DNA fragmentation factor subunit alpha (DFFA), Homo sapiens [O00273] (entries 1 to 276 of 830)

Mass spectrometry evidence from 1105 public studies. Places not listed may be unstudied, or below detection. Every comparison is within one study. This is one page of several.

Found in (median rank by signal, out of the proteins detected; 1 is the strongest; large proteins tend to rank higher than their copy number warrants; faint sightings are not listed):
  soleus muscle: no. 420 of 5800 (1 study)
  HEK293T cells (Homo sapiens with Severe acute respiratory syndrome coronavirus 2): no. 440 of 5200 (1 study)
  iPSC-derived dopaminergic neurons: no. 680 of 8800 (1 study)
  mammary xenograft tumor (Homo sapiens with Mus musculus): no. 730 of 8100 (1 study)
  HUVEC-CS cells: no. 720 of 5900 (1 study)
  JSQ-3 cells: no. 540 of 3300 (1 study)
  MD55A3 cells: no. 870 of 7700 (1 study)
  pancreatic cancer cells: no. 880 of 7000 (2 studies, 630 to 1100)
  A1847 cells: no. 730 of 4400 (1 study)
  H4 neuroglioma cells: no. 660 of 3500 (1 study)
  iPSC-derived midbrain progenitor cells: no. 930 of 6700 (1 study)
  MDA-MB-231-LM2 cells: no. 880 of 5600 (1 study)
  Expi293F cells: no. 690 of 3400 (1 study)
  C1R cells: no. 570 of 2200 (1 study)
  ACH-3P cells: no. 630 of 2600 (1 study)
  Huh7 xenograft tumor (Homo sapiens with Mus musculus): no. 840 of 4400 (1 study)
  KYSE-270 cells: no. 1200 of 8300 (1 study)
  NBL-S cells: no. 800 of 3900 (1 study)
  cancer cell lines: no. 1100 of 6900 (2 studies, 880 to 1300)
  OVCAR-3 cells: no. 1100 of 7300 (3 studies, 510 to 4100)
  HEK293T cells: no. 910 of 4900 (49 studies, middle half 670 to 1400)
  head and neck squamous cell carcinoma tumor: no. 1300 of 9200 (1 study)
  LNCaP-abl cells: no. 570 of 1900 (1 study)
  NT2 cells: no. 1000 of 6100 (2 studies, 570 to 1500)
  OVCAR-8 cells: no. 1000 of 6000 (3 studies, 1000 to 1800)
  MIA PaCa-2 cells: no. 950 of 5200 (12 studies, middle half 640 to 1100)
  JeKo-1 cells: no. 980 of 5500 (1 study)
  T2 cells: no. 910 of 4700 (1 study)
  hepatic progenitor cells: no. 770 of 3400 (1 study)
  NLF cells: no. 800 of 3600 (1 study)
  QH cells: no. 800 of 3500 (1 study)
  colon cancer cells: no. 1000 of 6100 (1 study)
  NCH82 cells: no. 690 of 2600 (1 study)
  SK-BR-3 cells: no. 1000 of 5600 (3 studies, 640 to 2200)
  naive pluripotent stem cells: no. 900 of 4300 (1 study)
  T24 cells: no. 1100 of 6100 (2 studies, 880 to 1300)
  lymphoma cell lines: no. 1300 of 9100 (1 study)
  HCT-15 cells: no. 1100 of 5900 (2 studies, 260 to 1900)
  HGEK-16 gingival keratinocytes (Homo sapiens with Aggregatibacter aphrophilus): no. 820 of 3300 (1 study)
  SQ20B cells: no. 820 of 3200 (1 study)
  coronary artery endothelial cells: no. 990 of 4700 (3 studies, 820 to 1200)
  SCaBER cells: no. 1100 of 5400 (1 study)
  HMy2.C1R cells: no. 1300 of 7700 (1 study)
  BxPC-3 cells: no. 840 of 3300 (3 studies, 840 to 1100)
  lentoid bodies: no. 1400 of 8700 (1 study)
  trophoblast stem cells: no. 1100 of 5200 (2 studies, 840 to 1300)
  1321N1 cells: no. 1500 of 11000 (1 study)
  HMEC-1 cells: no. 850 of 3300 (1 study)
  HEK293A cells: no. 980 of 4400 (1 study)
  CHME3 cells: no. 910 of 3800 (1 study)
  Caco-2 cells: no. 1100 of 5200 (5 studies, 520 to 3000)
  EBC-1 cells: no. 1100 of 5000 (2 studies, 760 to 1400)
  SNU-C5 cells (Homo sapiens with Escherichia coli): no. 1500 of 9100 (1 study)
  mobilized peripheral blood CD34+ cells: no. 1400 of 8300 (1 study)
  A2780 cells: no. 1200 of 6100 (4 studies, 350 to 2200)
  BT40 cells: no. 1000 of 4600 (1 study)
  SK-MEL-28 cells: no. 1300 of 7000 (2 studies, 1200 to 1400)
  SUIT-2.028 cells: no. 640 of 1700 (1 study)
  iPSC-derived retinal pigment epithelium: no. 1300 of 7600 (1 study)
  A375 cells: no. 1200 of 5800 (15 studies, middle half 1000 to 1900)
  143B cells: no. 1000 of 4500 (1 study)
  CD34+ hematopoietic stem/progenitor cells: no. 1300 of 7000 (1 study)
  PLB-985 cells: no. 1200 of 5900 (1 study)
  LS174T cells: no. 1100 of 4700 (2 studies, 600 to 1600)
  HGEK-16 gingival keratinocytes (Homo sapiens with Aggregatibacter actinomycetemcomitans): no. 910 of 3300 (1 study)
  H1299 cells: no. 1400 of 7300 (3 studies, 1100 to 1500)
  Ramos cells: no. 1100 of 4500 (5 studies, 920 to 1900)
  HGEK-16 gingival keratinocytes (Homo sapiens with Aggregatibacter aphrophilus with Aggregatibacter actinomycetemcomitans): no. 920 of 3300 (1 study)
  HGEK-16 gingival keratinocytes: no. 890 of 3100 (1 study)
  SNU-C5 cells: no. 1400 of 8000 (1 study)
  NCI-H1650 cells: no. 930 of 3300 (1 study)
  LS180 cells: no. 1700 of 11000 (1 study)
  NT2-D1 cells: no. 1100 of 4800 (1 study)
  ML-2 cells: no. 1200 of 5800 (1 study)
  A375R cells: no. 1200 of 5600 (1 study)
  leukemic stem/progenitor cells: no. 1500 of 7800 (1 study)
  BLM cells: no. 1500 of 7700 (1 study)
  Panc-1 cells: no. 1300 of 5900 (7 studies, 890 to 1900)
  hTERT RPE-1 cells: no. 1400 of 7100 (3 studies, 1300 to 2100)
  293T cells: no. 1200 of 5400 (2 studies, 830 to 1600)
  U1 cells (Homo sapiens with Human immunodeficiency virus 1): no. 1400 of 6400 (1 study)
  RKO cells: no. 1300 of 5600 (8 studies, middle half 1100 to 1800)
  skin organoid epidermis: no. 1400 of 7100 (1 study)
  peripheral blood leukocytes: no. 1100 of 4100 (1 study)
  NCI-H1975 cells: no. 1300 of 5500 (2 studies, 1200 to 1400)
  H441 cells: no. 1500 of 7600 (3 studies, 1400 to 2000)
  CHLA-266 cells: no. 910 of 2700 (1 study)
  HMC3 cells: no. 1600 of 8100 (2 studies, 1200 to 2000)
  MUTZ-3 cells: no. 1100 of 4200 (1 study)
  BeWo b30 cells: no. 1100 of 4000 (1 study)
  embryoid bodies: no. 1500 of 7200 (1 study)
  H9 embryonic stem cells: no. 1200 of 4600 (1 study)
  pelvis bone marrow: no. 1300 of 5500 (1 study)
  pancreatic cancer cell lines: no. 1100 of 3500 (1 study)
  MM6 cells: no. 1400 of 5900 (1 study)
  MOLT-4 cells: no. 1300 of 5600 (2 studies, 1300 to 1400)
  germinal vesicle oocytes: no. 1400 of 6000 (1 study)
  SiHa cells (Homo sapiens with Human papillomavirus type 16): no. 1100 of 3900 (1 study)
  iPSC-derived myoblasts: no. 1400 of 5700 (1 study)
  SU.86.86 cells: no. 1600 of 7900 (1 study)
  HEK293 cells: no. 1300 of 5500 (52 studies, middle half 1100 to 1700)
  SW1990 cells: no. 1500 of 7000 (1 study)
  BJ-5ta cells: no. 1500 of 6400 (1 study)
  293T cells (Homo sapiens with Severe acute respiratory syndrome coronavirus 2): no. 1600 of 7600 (1 study)
  MDA-MB-436 cells: no. 740 of 1600 (1 study)
  ME-1 cells: no. 1400 of 5800 (1 study)
  KM12SM cells: no. 1500 of 6700 (1 study)
  glioblastoma stem cells: no. 1100 of 3400 (1 study)
  PANC-1 and stellate cell co-culture: no. 870 of 2200 (1 study)
  induced pluripotent stem cells: no. 1600 of 7200 (19 studies, middle half 1400 to 1800)
  neurons: no. 1400 of 5800 (1 study)
  intrahepatic cholangiocarcinoma cell lines: no. 990 of 2700 (1 study)
  U-87 MG cells: no. 1700 of 7400 (3 studies, 1100 to 2900)
  iPSC-derived neuronal cells: no. 1700 of 7600 (1 study)
  prostate cancer cells: no. 1600 of 7100 (3 studies, 1100 to 2600)
  Jurkat cells: no. 1500 of 5900 (18 studies, middle half 1300 to 1800)
  SW620 cells: no. 1600 of 6500 (5 studies, 1400 to 1900)
  OECM-1 cells: no. 1600 of 6700 (1 study)
  SH-SY5Y cells: no. 1600 of 7100 (15 studies, middle half 1400 to 2000)
  C3A cells: no. 1100 of 3400 (1 study)
  UT-7 cells: no. 1500 of 5900 (1 study)
  SK-MEL-147 cells: no. 1800 of 8000 (1 study)
  HPAC cells: no. 1300 of 4300 (2 studies, 1000 to 1500)
  Huh1 cells: no. 1500 of 5900 (2 studies, 1300 to 1700)
  AC16 cells (Homo sapiens with Severe acute respiratory syndrome coronavirus 2): no. 1300 of 4400 (1 study)
  lymphoblastoid cells: no. 1200 of 3600 (2 studies, 1000 to 1400)
  HEL92.1.7 cells: no. 1500 of 5800 (1 study)
  HCT116 cells: no. 1400 of 4900 (33 studies, middle half 1100 to 1800)
  SK-MEL-239 cells: no. 1400 of 4700 (1 study)
  GAMG cells: no. 1700 of 7400 (1 study)
  DKFZ-BT40 cells: no. 1500 of 5600 (1 study)
  BT-549 cells: no. 1500 of 5900 (4 studies, 680 to 1800)
  pluripotent stem cells: no. 1500 of 5600 (1 study)
  NCI-H23 cells: no. 1500 of 5400 (2 studies, 720 to 2300)
  LM2 cells: no. 1700 of 7400 (1 study)
  RC-K8 cells: no. 1800 of 7800 (1 study)
  HL-60 cells: no. 1500 of 5400 (5 studies, 1200 to 2700)
  Mono-Mac-6 cells: no. 1600 of 6000 (1 study)
  SCC61 cells: no. 1200 of 3300 (1 study)
  osteosarcoma cells: no. 1700 of 7100 (1 study)
  RS4;11 cells: no. 1600 of 5800 (1 study)
  NCI-H2030 cells: no. 1500 of 5600 (2 studies, 1500 to 1600)
  EGI-1 cells: no. 1600 of 5800 (1 study)
  WPMY-1 cells: no. 1100 of 3100 (1 study)
  2102Ep cells: no. 1200 of 3200 (1 study)
  brain microvascular endothelial cells: no. 1400 of 4900 (5 studies, 1100 to 2100)
  thymus: no. 1100 of 3100 (1 study)
  naive T cells: no. 1500 of 5400 (1 study)
  umbilical cord blood: no. 970 of 2200 (1 study)
  triple-negative breast cancer cells: no. 990 of 2300 (1 study)
  H1975 cells: no. 1100 of 3000 (1 study)
  LP-1 cells: no. 1900 of 8100 (1 study)
  BEAS-2B cells: no. 1500 of 5100 (2 studies, 1400 to 1600)
  OE33 cells: no. 1400 of 4600 (2 studies, 800 to 2000)
  tumor: no. 1600 of 6200 (1 study)
  SW480 and SW620 cells: no. 1300 of 3700 (1 study)
  dermal microvascular endothelial cells: no. 1700 of 6700 (2 studies, 1600 to 1800)
  THP-1 macrophages (Homo sapiens with Vaccinia virus): no. 1800 of 7200 (1 study)
  PL-21 cells: no. 1600 of 5700 (1 study)
  NCM460 cells: no. 770 of 1300 (1 study)
  SK-N-BE(2) cells (Homo sapiens with Human alphaherpesvirus 3): no. 1600 of 5600 (1 study)
  medulloblastoma tumor: no. 1900 of 8300 (1 study)
  telencephalic organoids: no. 1600 of 5900 (1 study)
  SW480 cells: no. 1700 of 6700 (8 studies, middle half 1500 to 2200)
  double-positive cells: no. 1600 of 5800 (1 study)
  mammary epithelial and breast cancer cell lines: no. 1400 of 4300 (1 study)
  keratinocytes: no. 1400 of 4200 (5 studies, 970 to 2100)
  medulloblastoma: no. 1800 of 7700 (2 studies, 1800 to 1900)
  iPSC-derived midbrain dopaminergic neurons: no. 1700 of 6800 (2 studies, 1500 to 2000)
  OCI cells: no. 1100 of 2900 (1 study)
  bone marrow leukemic blasts: no. 990 of 2200 (1 study)
  SW48 cells: no. 1200 of 3400 (1 study)
  H460 cells: no. 1500 of 4800 (2 studies, 1400 to 1500)
  KG-1 cells: no. 1700 of 6000 (1 study)
  MEL202 R625G-DEG cells: no. 1900 of 7900 (1 study)
  cholangiocytes: no. 1900 of 7500 (1 study)
  MDA-MB-468 cells: no. 1700 of 6200 (4 studies, 1200 to 2800)
  endothelial colony forming cells: no. 2000 of 8300 (1 study)
  stem cell-derived islets: no. 1500 of 4700 (1 study)
  Caco-2 cells (Homo sapiens with Severe acute respiratory syndrome coronavirus 2): no. 1500 of 5100 (4 studies, 1100 to 3100)
  breast tumor: no. 1500 of 4600 (5 studies, 1300 to 3100)
  RD cells: no. 1900 of 7700 (2 studies, 1800 to 2000)
  hESC-derived organoids: no. 1800 of 7200 (1 study)
  umbilical vein endothelial cells: no. 1600 of 5400 (5 studies, 730 to 3600)
  SK-N-SH cells (Homo sapiens with Severe acute respiratory syndrome coronavirus 2): no. 1500 of 4600 (1 study)
  A431 cells: no. 1900 of 7900 (3 studies, 1900 to 3600)
  COR-L24 cells: no. 2000 of 8500 (1 study)
  cerebral organoids: no. 1600 of 5700 (8 studies, middle half 1500 to 2000)
  RPMI-8226 cells: no. 1700 of 6200 (2 studies, 1400 to 2000)
  endothelial cells: no. 1400 of 4300 (1 study)
  TT cells: no. 2000 of 8100 (1 study)
  hepatocyte-like cells: no. 1200 of 3300 (1 study)
  Huh7 cells (Homo sapiens with Severe acute respiratory syndrome coronavirus 2): no. 1700 of 5900 (2 studies, 1300 to 2000)
  A-498 cells: no. 1900 of 7400 (1 study)
  NALM-6 cells: no. 2000 of 8100 (1 study)
  SUIT-2 cells: no. 1100 of 2300 (2 studies, 910 to 1200)
  PC-3 cells: no. 1700 of 5800 (10 studies, middle half 1200 to 1800)
  memory T cells: no. 1600 of 5500 (1 study)
  K562 cells: no. 1700 of 5900 (23 studies, middle half 1500 to 2000)
  RPTEC/TERT1 cells: no. 1300 of 3300 (2 studies, 1200 to 1300)
  bronchial epithelial cells (Homo sapiens with Severe acute respiratory syndrome coronavirus 2): no. 1600 of 5400 (1 study)
  HT-29 cells: no. 1900 of 7500 (5 studies, 1500 to 2500)
  pluripotent stem cell-derived neurons: no. 1400 of 4100 (1 study)
  KBM-7 cells: no. 1900 of 7500 (1 study)
  UM-UC-3 cells: no. 1400 of 4100 (2 studies, 920 to 2000)
  SD-1 cells: no. 1700 of 5700 (1 study)
  Patu-T cells: no. 1200 of 2800 (1 study)
  Ewing sarcoma cells: no. 1900 of 7300 (1 study)
  oral squamous cell carcinoma: no. 1500 of 4600 (1 study)
  DLD-1 cells: no. 1500 of 4200 (8 studies, middle half 1200 to 1500)
  HEK293 Flp-In cells: no. 2100 of 8400 (1 study)
  mesangial cells: no. 1900 of 6800 (1 study)
  ChiPS4 cells: no. 1400 of 3900 (1 study)
  melanoma tumor: no. 1200 of 2700 (1 study)
  embryonic stem cells: no. 1900 of 7200 (5 studies, 960 to 2600)
  MOLM-13 cells: no. 1600 of 4800 (4 studies, 770 to 2200)
  B-ALL cells: no. 970 of 1800 (1 study)
  Huh7 cells: no. 1900 of 7300 (10 studies, middle half 1500 to 2800)
  SK-OV-3 cells: no. 1300 of 3400 (6 studies, 220 to 3100)
  patient-derived tumoroids: no. 1900 of 6600 (1 study)
  neural stem cells: no. 2100 of 8400 (2 studies, 1900 to 2200)
  LNCaP AI cells: no. 1900 of 6700 (1 study)
  AMO-1 cells: no. 1400 of 3900 (2 studies, 1200 to 1600)
  KARPAS-45 cells: no. 1300 of 3400 (1 study)
  WaGa cells (Homo sapiens with Merkel cell polyomavirus): no. 1500 of 4200 (1 study)
  HFFF-TERT fibroblasts (Homo sapiens with human cytomegalovirus): no. 1700 of 5800 (1 study)
  neural progenitor cells: no. 2000 of 7300 (3 studies, 1600 to 2700)
  Flp-In 293 cells: no. 2000 of 7700 (1 study)
  C-33 A cells: no. 850 of 1400 (1 study)
  N/TERT keratinocytes: no. 1600 of 4700 (1 study)
  bronchial epithelial cells (Homo sapiens with Severe acute respiratory syndrome-related coronavirus): no. 1700 of 5400 (1 study)
  fibroblasts (Homo sapiens with human cytomegalovirus): no. 1900 of 6600 (1 study)
  IMR-90 cells: no. 2000 of 7500 (1 study)
  aortic smooth muscle cells: no. 1700 of 5300 (1 study)
  motor cortex: no. 1300 of 3000 (1 study)
  HCCLM3 cells: no. 1800 of 5800 (1 study)
  bronchial epithelial cells: no. 1700 of 5500 (1 study)
  HEL cells: no. 1700 of 5500 (1 study)
  myoblasts: no. 1400 of 3400 (1 study)
  QBI-293 cells: no. 2000 of 7000 (1 study)
  LX-2 cells: no. 2000 of 7300 (2 studies, 1600 to 2400)
  NCI-H838 cells: no. 1300 of 3100 (1 study)
  lung microvascular endothelial cells: no. 1600 of 4600 (1 study)
  gastric cancer cell lines: no. 2000 of 7500 (1 study)
  dental pulp stem cells: no. 1600 of 4400 (1 study)
  acute myeloid leukemia cells: no. 1500 of 4300 (1 study)
  pancreatic stellate cells: no. 1500 of 4200 (1 study)
  B cells: no. 1300 of 2900 (3 studies, 430 to 3200)
  synovial fibroblasts: no. 1500 of 4100 (2 studies, 510 to 2500)
  MO3.13 cells: no. 1100 of 2000 (3 studies, 830 to 1500)
  HT-1080 cells: no. 1700 of 5000 (5 studies, 1000 to 2500)
  SUM159PT cells: no. 1800 of 5600 (5 studies, 1200 to 1900)
  T cells: no. 1300 of 2800 (3 studies, 1000 to 1500)
  meibomian gland carcinoma cells: no. 1500 of 3800 (1 study)
  HaCaT cells: no. 1800 of 5800 (5 studies, 1500 to 2500)
  iPS cells: no. 1500 of 3800 (4 studies, 1200 to 1700)
  U937 cells: no. 1800 of 5400 (6 studies, 1400 to 3000)
  tumor pericytes: no. 1800 of 5600 (1 study)
  choroid plexus organoids: no. 1900 of 6300 (1 study)
  CCRF-CEM cells: no. 1500 of 3600 (1 study)
  A549-ACE2 cells (Homo sapiens with Severe acute respiratory syndrome coronavirus 2): no. 1800 of 5700 (3 studies, 1000 to 1900)
  Capan-2 cells: no. 1500 of 3700 (2 studies, 1200 to 1700)
  DKFZ-BT66 cells: no. 1800 of 5700 (1 study)
  colorectal cancer organoids: no. 1900 of 6200 (3 studies, 1700 to 2800)
  SK-MEL-2 cells: no. 2000 of 6600 (1 study)
  MCF10A cells: no. 1600 of 4500 (8 studies, middle half 1400 to 2000)
  A549 cells (Homo sapiens with Human adenovirus C serotype 5): no. 1800 of 5600 (1 study)
  neural stem cell spheroids: no. 1300 of 2600 (1 study)
  fibroblasts (Homo sapiens with Murine respirovirus): no. 2100 of 7300 (1 study)
  P12-ICHIKAWA cells: no. 1400 of 3300 (1 study)
  KM12C cells: no. 2000 of 6800 (1 study)
  cardiac endothelial cells: no. 2200 of 8400 (1 study)
  SIG-M5 cells: no. 1900 of 5800 (1 study)
  PC-3 and PC-3M cells: no. 1300 of 2600 (1 study)
  OCI-AML5 cells: no. 1900 of 5900 (1 study)
  HBEC3-KT cells: no. 1700 of 4600 (1 study)